== TF – Ovotransferrin in Gallus gallus ==

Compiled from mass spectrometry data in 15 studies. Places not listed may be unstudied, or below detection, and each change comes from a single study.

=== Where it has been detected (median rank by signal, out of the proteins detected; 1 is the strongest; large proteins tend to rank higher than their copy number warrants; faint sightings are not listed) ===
- midbrain; no. 55 of 5800 (1 study)
- blood plasma; no. 20 of 410 (2 studies, 18 to 21)
- skeletal muscle; no. 72 of 1000 (1 study)
- egg vitelline membrane; no. 45 of 120 (1 study)
- brain; no. 400 of 6300 (1 study)
- breast muscle; no. 190 of 840 (2 studies, 30 to 340)
- liver; no. 370 of 3300 (2 studies, 240 to 500)
- DT40 cells; no. 1200 of 5100 (2 studies, 560 to 1800)
- bursa of Fabricius (Gallus gallus with Reticuloendotheliosis virus); no. 3200 of 5600 (1 study)

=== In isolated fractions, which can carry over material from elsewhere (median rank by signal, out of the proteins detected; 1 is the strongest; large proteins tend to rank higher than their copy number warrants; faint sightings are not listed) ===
- egg yolk, extracellular vesicles; no. 6 of 290 (2 studies, 3 to 9)

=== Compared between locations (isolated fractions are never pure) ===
- migrasomes (collagen) vs cell body, in Gallus gallus embryo cells: 4.3x higher (n=3)
- migrasomes (trypsin) vs cell body, in Gallus gallus embryo cells: 3.3x higher (n=2)